**40S ribosomal protein S19 (RS19), Salmo salar [B5XDA8]**

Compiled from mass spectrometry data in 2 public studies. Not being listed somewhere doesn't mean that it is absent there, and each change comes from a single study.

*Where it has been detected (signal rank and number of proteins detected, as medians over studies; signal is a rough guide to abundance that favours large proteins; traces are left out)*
- pituitary gland | no. 260 of 9400 (1 study)
- skin mucus | no. 150 of 860 (1 study)
- telencephalon | no. 860 of 9700 (1 study)
- medulla oblongata | no. 910 of 9100 (1 study)
- optic tectum | no. 1200 of 9400 (1 study)
- cerebellum | no. 1900 of 9300 (1 study)